**Human foreskin fibroblast proteins captured with HCMV lncRNA RNA1.2 (sense vs antisense probes)**

Human cytomegalovirus makes several long non-coding RNAs that make up a large share of its transcriptome during infection, including RNA1.2. Foreskin fibroblasts lytically infected with HCMV strain Toledo were UV-crosslinked, and RNA1.2 with its bound proteins was pulled down by hybridization to biotinylated probes. Proteins captured by RNA1.2-targeting probes were compared with those captured by probes of the opposite (antisense) strand, which control for proteins pulled down on non-target RNAs.

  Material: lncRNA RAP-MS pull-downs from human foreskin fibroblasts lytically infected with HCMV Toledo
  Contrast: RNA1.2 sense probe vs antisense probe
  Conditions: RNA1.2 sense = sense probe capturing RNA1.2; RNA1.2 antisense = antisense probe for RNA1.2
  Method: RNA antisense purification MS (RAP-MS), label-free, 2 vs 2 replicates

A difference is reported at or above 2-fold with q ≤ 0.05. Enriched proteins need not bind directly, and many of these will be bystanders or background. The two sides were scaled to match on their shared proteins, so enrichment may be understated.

Of 1671 proteins tested, 253 were enriched.

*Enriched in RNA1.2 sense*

| gene name | name | organism | factor | replicates agreeing |
| --- | --- | --- | --- | --- |
| IRS1 | Protein IRS1 | Human cytomegalovirus | 64x | 2/2 |
| FAM120A | Constitutive coactivator of PPAR-gamma-like protein 1 | Homo sapiens | 33x | 2/2 |
| EIF3A | Eukaryotic translation initiation factor 3 subunit A | Homo sapiens | 19x | 2/2 |
| STAU1 | Double-stranded RNA-binding protein Staufen homolog 1 | Homo sapiens | 16x | 2/2 |
| LARP1 | La-related protein 1 | Homo sapiens | 15x | 2/2 |
| UPF1 | Regulator of nonsense transcripts 1 | Homo sapiens | 15x | 2/2 |
| DDX1 | ATP-dependent RNA helicase DDX1 | Homo sapiens | 13x | 2/2 |
| HDLBP | Vigilin | Homo sapiens | 11x | 2/2 |
| ATXN2L | Ataxin-2-like protein | Homo sapiens | 11x | 2/2 |
| CSDE1 | Cold shock domain-containing protein E1 | Homo sapiens | 9x | 2/2 |
| EIF4G1 | Eukaryotic translation initiation factor 4 gamma 1 | Homo sapiens | 7.3x | 2/2 |

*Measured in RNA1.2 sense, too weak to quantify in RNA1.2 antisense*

| gene | description | matched species | replicates detected |
| --- | --- | --- | --- |
| PRRC2A | Protein PRRC2A | Homo sapiens | 2/2 |
| PRRC2C | Protein PRRC2C | Homo sapiens | 2/2 |
| PUM1 | Pumilio homolog 1 | Homo sapiens | 2/2 |
| ATXN2 | Ataxin-2 | Homo sapiens | 2/2 |
| CPEB4 | Cytoplasmic polyadenylation element-binding protein 4 | Homo sapiens | 2/2 |
| RC3H1 | Roquin-1 | Homo sapiens | 2/2 |
| HELZ2 | 3'-5' exoribonuclease HELZ2 | Homo sapiens | 2/2 |
| ANKHD1 | Ankyrin repeat and KH domain-containing protein 1 | Homo sapiens | 2/2 |
| YTHDF3 | YTH domain-containing family protein 3 | Homo sapiens | 2/2 |
| ZC3HAV1 | Zinc finger CCCH-type antiviral protein 1 | Homo sapiens | 2/2 |
| HELZ | Probable helicase with zinc finger domain | Homo sapiens | 2/2 |
| EDC3 | Enhancer of mRNA-decapping protein 3 | Homo sapiens | 2/2 |
| PATL1 | Protein PAT1 homolog 1 | Homo sapiens | 2/2 |
| GCN1 | Stalled ribosome sensor GCN1 | Homo sapiens | 2/2 |
| CKAP5 | Cytoskeleton-associated protein 5 | Homo sapiens | 2/2 |
| TRIM25 | E3 ubiquitin/ISG15 ligase TRIM25 | Homo sapiens | 2/2 |
| TNKS1BP1 | 182 kDa tankyrase-1-binding protein | Homo sapiens | 2/2 |
| ZC3H12A | Endoribonuclease ZC3H12A | Homo sapiens | 2/2 |
| PRRC2B | Protein PRRC2B | Homo sapiens | 2/2 |
| EIF4G3 | Eukaryotic translation initiation factor 4 gamma 3 | Homo sapiens | 2/2 |
| GEMIN5 | Gem-associated protein 5 | Homo sapiens | 2/2 |
| LARP4 | La-related protein 4 | Homo sapiens | 2/2 |
| RBPMS | RNA-binding protein with multiple splicing | Homo sapiens | 2/2 |
| RTRAF | RNA transcription, translation and transport factor protein | Homo sapiens | 2/2 |
| PUM2 | Pumilio homolog 2 | Homo sapiens | 2/2 |
| DCP1A | mRNA-decapping enzyme 1A | Homo sapiens | 2/2 |
| RPS4X | Small ribosomal subunit protein eS4, X isoform | Homo sapiens | 2/2 |
| EIF4ENIF1 | Eukaryotic translation initiation factor 4E transporter | Homo sapiens | 2/2 |
| FNDC3B | Fibronectin type III domain-containing protein 3B | Homo sapiens | 2/2 |
| Cnot2 | CCR4-NOT transcription complex subunit 2 | Homo sapiens | 2/2 |
| PTBP3 | Polypyrimidine tract-binding protein 3 | Homo sapiens | 2/2 |
| HNRNPH2 | Heterogeneous nuclear ribonucleoprotein H2 | Homo sapiens | 2/2 |
| TNRC6B | Trinucleotide repeat-containing gene 6B protein | Homo sapiens | 2/2 |
| MEX3C | RNA-binding E3 ubiquitin-protein ligase MEX3C | Homo sapiens | 2/2 |
| BAG2 | BAG family molecular chaperone regulator 2 | Homo sapiens | 2/2 |
| USP10 | Ubiquitin carboxyl-terminal hydrolase 10 | Homo sapiens | 2/2 |
| RANBP2 | E3 SUMO-protein ligase RanBP2 | Homo sapiens | 2/2 |
| DNAJB1 | DnaJ homolog subfamily B member 1 | Homo sapiens | 2/2 |
| LSM14A | Protein LSM14 homolog A | Homo sapiens | 2/2 |
| ADAR | Double-stranded RNA-specific adenosine deaminase | Homo sapiens | 2/2 |
| MBNL1 | Muscleblind-like protein 1 | Homo sapiens | 2/2 |
| MOV10 | Helicase MOV-10 | Homo sapiens | 2/2 |
| MACF1 | Microtubule-actin cross-linking factor 1, isoforms 1/2/3/4/5 | Homo sapiens | 2/2 |
| TNRC6A | Trinucleotide repeat-containing gene 6A protein | Homo sapiens | 2/2 |
| FMR1 | Fragile X messenger ribonucleoprotein 1 | Homo sapiens | 2/2 |
| MARS1 | Methionine--tRNA ligase, cytoplasmic | Homo sapiens | 2/2 |
| ZFP36L2 | mRNA decay activator protein ZFP36L2 | Homo sapiens | 2/2 |
| GIGYF2 | GRB10-interacting GYF protein 2 | Homo sapiens | 2/2 |
| SRRT | Serrate RNA effector molecule homolog | Homo sapiens | 2/2 |
| RBMS2 | RNA-binding motif, single-stranded-interacting protein 2 | Homo sapiens | 2/2 |
| UBAP2 | Ubiquitin-associated protein 2 | Homo sapiens | 2/2 |
| BAG3 | BAG family molecular chaperone regulator 3 | Homo sapiens | 2/2 |
| G3BP2 | Ras GTPase-activating protein-binding protein 2 | Homo sapiens | 2/2 |
| SLTM | SAFB-like transcription modulator | Homo sapiens | 2/2 |
| UL35 | Tegument protein UL35 | Human cytomegalovirus | 2/2 |
| CNOT9 | CCR4-NOT transcription complex subunit 9 | Homo sapiens | 2/2 |
| RBMS3 | RNA-binding motif, single-stranded-interacting protein 3 | Homo sapiens | 2/2 |
| ZCCHC14 | Zinc finger CCHC domain-containing protein 14 | Homo sapiens | 2/2 |
| TUBB6 | Tubulin beta-6 chain | Homo sapiens | 2/2 |
| Ago2 | Protein argonaute-2 | Homo sapiens | 2/2 |
| STAU2 | Double-stranded RNA-binding protein Staufen homolog 2 | Homo sapiens | 2/2 |
| SEC16A | Protein transport protein Sec16A | Homo sapiens | 2/2 |
| ANKRD17 | Ankyrin repeat domain-containing protein 17 | Homo sapiens | 2/2 |
| CNOT3 | CCR4-NOT transcription complex subunit 3 | Homo sapiens | 2/2 |
| HBS1L | HBS1-like protein | Homo sapiens | 2/2 |
| RBM15 | RNA-binding protein 15 | Homo sapiens | 2/2 |
| PDLIM5 | PDZ and LIM domain protein 5 | Homo sapiens | 2/2 |
| ZNF638 | Zinc finger protein 638 | Homo sapiens | 2/2 |
| OAS3 | 2'-5'-oligoadenylate synthase 3 | Homo sapiens | 2/2 |
| RBM27 | RNA-binding protein 27 | Homo sapiens | 2/2 |
| KTN1 | Kinectin | Homo sapiens | 2/2 |
| BCLAF1 | Bcl-2-associated transcription factor 1 | Homo sapiens | 2/2 |
| EIF4G2 | Eukaryotic translation initiation factor 4 gamma 2 | Homo sapiens | 2/2 |
| MYO1B | Unconventional myosin-Ib | Homo sapiens | 2/2 |
| TIA1 | Cytotoxic granule associated RNA binding protein TIA1 | Homo sapiens | 2/2 |
| YTHDC2 | 3'-5' RNA helicase YTHDC2 | Homo sapiens | 2/2 |
| MEX3A | RNA-binding protein MEX3A | Homo sapiens | 2/2 |
| AP2B1 | AP-2 complex subunit beta | Homo sapiens | 2/2 |
| DDX20 | Probable ATP-dependent RNA helicase DDX20 | Homo sapiens | 2/2 |
| ZC3H7A | Zinc finger CCCH domain-containing protein 7A | Homo sapiens | 2/2 |
| CPSF6 | Cleavage and polyadenylation specificity factor subunit 6 | Homo sapiens | 2/2 |
| AARS1 | Alanine--tRNA ligase, cytoplasmic | Homo sapiens | 2/2 |
| NUMA1 | Nuclear mitotic apparatus protein 1 | Homo sapiens | 2/2 |
| ZC3H7B | Zinc finger CCCH domain-containing protein 7B | Homo sapiens | 2/2 |
| CELF2 | CUGBP Elav-like family member 2 | Homo sapiens | 2/2 |
| RPS14 | Small ribosomal subunit protein uS11 | Homo sapiens | 2/2 |
| EIF3B | Eukaryotic translation initiation factor 3 subunit B | Homo sapiens | 2/2 |
| ZNF598 | E3 ubiquitin-protein ligase ZNF598 | Homo sapiens | 2/2 |
| RBFOX2 | RNA binding protein fox-1 homolog 2 | Homo sapiens | 2/2 |
| ASCC3 | Activating signal cointegrator 1 complex subunit 3 | Homo sapiens | 2/2 |
| OGT | UDP-N-acetylglucosamine--peptide N-acetylglucosaminyltransferase 110 kDa subunit | Homo sapiens | 2/2 |
| KIF5B | Kinesin-1 heavy chain | Homo sapiens | 2/2 |
| USP9X | Ubiquitin carboxyl-terminal hydrolase 9X | Homo sapiens | 2/2 |
| EIF2A | Eukaryotic translation initiation factor 2A | Homo sapiens | 2/2 |
| RBM47 | RNA-binding protein 47 | Homo sapiens | 2/2 |
| AP3B1 | AP-3 complex subunit beta-1 | Homo sapiens | 2/2 |
| CAD | Multifunctional protein CAD | Homo sapiens | 2/2 |
| PTK2 | Focal adhesion kinase 1 | Homo sapiens | 2/2 |
| RNF213 | E3 ubiquitin-protein ligase RNF213 | Homo sapiens | 2/2 |
| ANXA7 | Annexin A7 | Homo sapiens | 2/2 |
| LSM14B | Protein LSM14 homolog B | Homo sapiens | 2/2 |
| ZC3H4 | Zinc finger CCCH domain-containing protein 4 | Homo sapiens | 2/2 |
| TRIP4 | Activating signal cointegrator 1 | Homo sapiens | 2/2 |
| TRIP6 | Thyroid receptor-interacting protein 6 | Homo sapiens | 2/2 |
| EIF3H | Eukaryotic translation initiation factor 3 subunit H | Homo sapiens | 2/2 |
| SEC24A | Protein transport protein Sec24A | Homo sapiens | 2/2 |
| Polr2a | DNA-directed RNA polymerase II subunit RPB1 | Homo sapiens | 2/2 |
| CDC5L | Cell division cycle 5-like protein | Homo sapiens | 2/2 |
| FAM120C | Constitutive coactivator of PPAR-gamma-like protein 2 | Homo sapiens | 2/2 |
| TAF15 | TATA-binding protein-associated factor 2N | Homo sapiens | 2/2 |
| GIGYF1 | GRB10-interacting GYF protein 1 | Homo sapiens | 2/2 |
| OTUD4 | OTU domain-containing protein 4 | Homo sapiens | 2/2 |
| MCRIP1 | Mapk-regulated corepressor-interacting protein 1 | Homo sapiens | 2/2 |
| KIF2A | Kinesin-like protein KIF2A | Homo sapiens | 2/2 |
| LMO7 | LIM domain only protein 7 | Homo sapiens | 2/2 |
| UL88 | Protein UL88 | Human cytomegalovirus | 2/2 |
| YTHDF1 | YTH domain-containing family protein 1 | Homo sapiens | 2/2 |
| DCP1B | mRNA-decapping enzyme 1B | Homo sapiens | 2/2 |
| ZFP36 | mRNA decay activator protein ZFP36 | Homo sapiens | 2/2 |
| CTSB | Cathepsin B | Homo sapiens | 2/2 |
| CNN3 | Calponin-3 | Homo sapiens | 2/2 |
| CNN1 | Calponin-1 | Homo sapiens | 2/2 |
| DHX57 | Putative ATP-dependent RNA helicase DHX57 | Homo sapiens | 2/2 |
| CNOT4 | CCR4-NOT transcription complex subunit 4 | Homo sapiens | 2/2 |
| SMAD2 | Mothers against decapentaplegic homolog 2 | Homo sapiens | 2/2 |
| ABCE1 | ATP-binding cassette sub-family E member 1 | Homo sapiens | 2/2 |
| YLPM1 | YLP motif-containing protein 1 | Homo sapiens | 2/2 |
| ZNF207 | BUB3-interacting and GLEBS motif-containing protein ZNF207 | Homo sapiens | 2/2 |
| NXF1 | Nuclear RNA export factor 1 | Homo sapiens | 2/2 |
| CHERP | Calcium homeostasis endoplasmic reticulum protein | Homo sapiens | 2/2 |
| SPTBN1 | Spectrin beta chain, non-erythrocytic 1 | Homo sapiens | 2/2 |
| DDX39A/DDX39B | ATP-dependent RNA helicase DDX39A | Homo sapiens | 2/2 |
| YARS1 | Tyrosine--tRNA ligase, cytoplasmic | Homo sapiens | 2/2 |
| EIF4E | Eukaryotic translation initiation factor 4E | Homo sapiens | 2/2 |
| EIF3F | Eukaryotic translation initiation factor 3 subunit F | Homo sapiens | 2/2 |
| QKI | KH domain-containing RNA-binding protein QKI | Homo sapiens | 2/2 |
| HSPA4 | Heat shock 70 kDa protein 4 | Homo sapiens | 2/2 |
| RBM10 | RNA-binding protein 10 | Homo sapiens | 2/2 |
| MAP1S | Microtubule-associated protein 1S | Homo sapiens | 2/2 |
| CNOT10 | CCR4-NOT transcription complex subunit 10 | Homo sapiens | 2/2 |
| MYLK | Myosin light chain kinase, smooth muscle | Homo sapiens | 2/2 |
| SEC23IP | SEC23-interacting protein | Homo sapiens | 2/2 |
| TRIM56 | E3 ubiquitin-protein ligase TRIM56 | Homo sapiens | 2/2 |
| MAGED1 | Melanoma-associated antigen D1 | Homo sapiens | 2/2 |
| FIP1L1 | Pre-mRNA 3'-end-processing factor FIP1 | Homo sapiens | 2/2 |
| POLDIP3 | Polymerase delta-interacting protein 3 | Homo sapiens | 2/2 |
| LUC7L3 | Luc7-like protein 3 | Homo sapiens | 2/2 |
| SNX9 | Sorting nexin-9 | Homo sapiens | 2/2 |
| ARHGEF2 | Rho guanine nucleotide exchange factor 2 | Homo sapiens | 2/2 |
| RBM45 | RNA-binding protein 45 | Homo sapiens | 2/2 |
| MEIOC | Meiosis-specific coiled-coil domain-containing protein MEIOC | Homo sapiens | 2/2 |
| MEX3D | RNA-binding protein MEX3D | Homo sapiens | 2/2 |
| PFKP | ATP-dependent 6-phosphofructokinase, platelet type | Homo sapiens | 2/2 |
| ZC3H11A | Zinc finger CCCH domain-containing protein 11A | Homo sapiens | 2/2 |
| RTCB | RNA-splicing ligase RtcB homolog | Homo sapiens | 2/2 |
| RPS15 | Small ribosomal subunit protein uS19 | Homo sapiens | 2/2 |
| LSM12 | Protein LSM12 | Homo sapiens | 2/2 |
| DDX42 | ATP-dependent RNA helicase DDX42 | Homo sapiens | 2/2 |
| SAMD4B | Protein Smaug homolog 2 | Homo sapiens | 2/2 |
| CC2D1A | Coiled-coil and C2 domain-containing protein 1A | Homo sapiens | 2/2 |
| SRP72 | Signal recognition particle subunit SRP72 | Homo sapiens | 2/2 |
| CCAR1 | Cell division cycle and apoptosis regulator protein 1 | Homo sapiens | 2/2 |
| PAPSS2 | Bifunctional 3'-phosphoadenosine 5'-phosphosulfate synthase 2 | Homo sapiens | 2/2 |
| TCERG1 | Transcription elongation regulator 1 | Homo sapiens | 2/2 |
| TXLNA | Alpha-taxilin | Homo sapiens | 2/2 |
| FNDC3A | Fibronectin type-III domain-containing protein 3A | Homo sapiens | 2/2 |
| COPG1 | Coatomer subunit gamma-1 | Homo sapiens | 2/2 |
| API5 | Apoptosis inhibitor 5 | Homo sapiens | 2/2 |
| CPSF7 | Cleavage and polyadenylation specificity factor subunit 7 | Homo sapiens | 2/2 |
| ZFR | Zinc finger RNA-binding protein | Homo sapiens | 2/2 |
| WDR33 | pre-mRNA 3' end processing protein WDR33 | Homo sapiens | 2/2 |
| SCYL1 | N-terminal kinase-like protein | Homo sapiens | 2/2 |
| CPEB2 | Cytoplasmic polyadenylation element-binding protein 2 | Homo sapiens | 2/2 |
| MCM3 | DNA replication licensing factor MCM3 | Homo sapiens | 2/2 |
| EIF3E | Eukaryotic translation initiation factor 3 subunit E | Homo sapiens | 2/2 |
| PAIP1 | Polyadenylate-binding protein-interacting protein 1 | Homo sapiens | 2/2 |
| RBM38 | RNA-binding protein 38 | Homo sapiens | 2/2 |
| LIMA1 | LIM domain and actin-binding protein 1 | Homo sapiens | 2/2 |
| LARS1 | Leucine--tRNA ligase, cytoplasmic | Homo sapiens | 2/2 |
| CASC3 | Protein CASC3 | Homo sapiens | 2/2 |
| DOCK7 | Dedicator of cytokinesis protein 7 | Homo sapiens | 2/2 |
| CKAP2 | Cytoskeleton-associated protein 2 | Homo sapiens | 2/2 |
| NUDT21 | Cleavage and polyadenylation specificity factor subunit 5 | Homo sapiens | 2/2 |
| CDC42BPB | Serine/threonine-protein kinase MRCK beta | Homo sapiens | 2/2 |
| RAD23B | UV excision repair protein RAD23 homolog B | Homo sapiens | 2/2 |
| SYMPK | Symplekin | Homo sapiens | 2/2 |
| ARHGEF1 | Rho guanine nucleotide exchange factor 1 | Homo sapiens | 2/2 |
| CPEB1 | Cytoplasmic polyadenylation element-binding protein 1 | Homo sapiens | 2/2 |
| DDX19A | ATP-dependent RNA helicase DDX19A | Homo sapiens | 2/2 |
| TNS3 | Tensin-3 | Homo sapiens | 2/2 |
| FHL2 | Four and a half LIM domains protein 2 | Homo sapiens | 2/2 |
| TUBB8 | Tubulin beta-8 chain | Homo sapiens | 2/2 |
| PICALM | Phosphatidylinositol-binding clathrin assembly protein | Homo sapiens | 2/2 |
| RBM26 | RNA-binding protein 26 | Homo sapiens | 2/2 |
| DCP2 | m7GpppN-mRNA hydrolase | Homo sapiens | 2/2 |
| ACSL4 | Long-chain-fatty-acid--CoA ligase 4 | Homo sapiens | 2/2 |
| PXN | Paxillin | Homo sapiens | 2/2 |
| PFKL | ATP-dependent 6-phosphofructokinase, liver type | Homo sapiens | 2/2 |
| RIGI | Antiviral innate immune response receptor RIG-I | Homo sapiens | 2/2 |
| EIF3I | Eukaryotic translation initiation factor 3 subunit I | Homo sapiens | 2/2 |
| PARP12 | Protein mono-ADP-ribosyltransferase PARP12 | Homo sapiens | 2/2 |
| RNMT | mRNA cap guanine-N(7) methyltransferase | Homo sapiens | 2/2 |
| MYO6 | Unconventional myosin-VI | Homo sapiens | 2/2 |
| XPO1 | Exportin-1 | Homo sapiens | 2/2 |
| SEC23B | Protein transport protein Sec23B | Homo sapiens | 2/2 |
| RNF214 | RING finger protein 214 | Homo sapiens | 2/2 |
| RAB11FIP5 | Rab11 family-interacting protein 5 | Homo sapiens | 2/2 |
| FHL1 | Four and a half LIM domains protein 1 | Homo sapiens | 2/2 |
| MX2 | Interferon-induced GTP-binding protein Mx2 | Homo sapiens | 2/2 |
| CRKL | Crk-like protein | Homo sapiens | 2/2 |
| HABP4 | Intracellular hyaluronan-binding protein 4 | Homo sapiens | 2/2 |
| EFL1 | Elongation factor-like GTPase 1 | Homo sapiens | 2/2 |
| ARFGAP3 | ADP-ribosylation factor GTPase-activating protein 3 | Homo sapiens | 2/2 |
| FLII | Protein flightless-1 homolog | Homo sapiens | 2/2 |
| PCF11 | Pre-mRNA cleavage complex 2 protein Pcf11 | Homo sapiens | 2/2 |
| PPP2R1A | Serine/threonine-protein phosphatase 2A 65 kDa regulatory subunit A alpha isoform | Homo sapiens | 2/2 |
| UPF2 | Regulator of nonsense transcripts 2 | Homo sapiens | 2/2 |
| NUP93 | Nuclear pore complex protein Nup93 | Homo sapiens | 2/2 |
| AP2A1 | AP-2 complex subunit alpha-1 | Homo sapiens | 2/2 |
| RC3H2 | Roquin-2 | Homo sapiens | 2/2 |
| EML4 | Echinoderm microtubule-associated protein-like 4 | Homo sapiens | 2/2 |
| EIF2B4 | Translation initiation factor eIF2B subunit delta | Homo sapiens | 2/2 |
| Dhx36 | ATP-dependent DNA/RNA helicase DHX36 | Homo sapiens | 2/2 |
| CDK11B/CDK11A | Cyclin-dependent kinase 11B | Homo sapiens | 2/2 |
| U2AF1 | Splicing factor U2AF 35 kDa subunit | Homo sapiens | 2/2 |
| MTDH | Protein LYRIC | Homo sapiens | 2/2 |
| TAGLN | Transgelin | Homo sapiens | 2/2 |
| FARSB | Phenylalanine--tRNA ligase beta subunit | Homo sapiens | 2/2 |
| UL95 | Protein UL95 | Human cytomegalovirus | 2/2 |
| SART1 | U4/U6.U5 tri-snRNP-associated protein 1 | Homo sapiens | 2/2 |
| ATP6V1B2 | V-type proton ATPase subunit B, brain isoform | Homo sapiens | 2/2 |
| TOMM34 | Mitochondrial import receptor subunit TOM34 | Homo sapiens | 2/2 |
| CARS1 | Cysteine--tRNA ligase, cytoplasmic | Homo sapiens | 2/2 |
| COPB1 | Coatomer subunit beta | Homo sapiens | 2/2 |
| GAK | Cyclin-G-associated kinase | Homo sapiens | 2/2 |
| DYNC1LI1 | Cytoplasmic dynein 1 light intermediate chain 1 | Homo sapiens | 2/2 |
| BAG6 | Large proline-rich protein BAG6 | Homo sapiens | 2/2 |
| SEPTIN11 | Septin-11 | Homo sapiens | 2/2 |
| MYO1E | Unconventional myosin-Ie | Homo sapiens | 2/2 |
| FARSA | Phenylalanine--tRNA ligase alpha subunit | Homo sapiens | 2/2 |
| EDF1 | Endothelial differentiation-related factor 1 | Homo sapiens | 2/2 |
| AURKA | Aurora kinase A | Homo sapiens | 2/2 |

Many enriched proteins belong to translation initiation and cytoplasmic mRNA turnover, including EIF4G1, EIF4E, LARP1, ataxin-2 and its paralog, and the decapping factors EDC3 and DCP2. The m6A reader YTHDF3 and the antiviral protein ZC3HAV1 are among those detected only with the RNA1.2 probes. These are proteins crosslinked near the RNA in a pull-down, not a measure of cellular abundance.